## ganA – Beta-galactosidase GanA, Bacillus subtilis

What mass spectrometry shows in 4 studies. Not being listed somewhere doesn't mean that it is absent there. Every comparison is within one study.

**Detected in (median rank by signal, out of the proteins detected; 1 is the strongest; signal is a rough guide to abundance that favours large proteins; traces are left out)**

spores; rank 860 of 1800 (1 study)
cultured cells; rank 1500 of 2200 (1 study)

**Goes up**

3% ethanol (60 min) vs untreated, in stressosome deletion strain [Bacillus subtilis PY79 cells with clean deletion of rsbRA-rsbS and all other stressosome components]: quantified only in Deletion ethanol (n=3)

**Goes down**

20 h vs 8 h of biofilm growth [pellicle biofilm of Bacillus subtilis NCIB 3610]: 4.1× (n=3)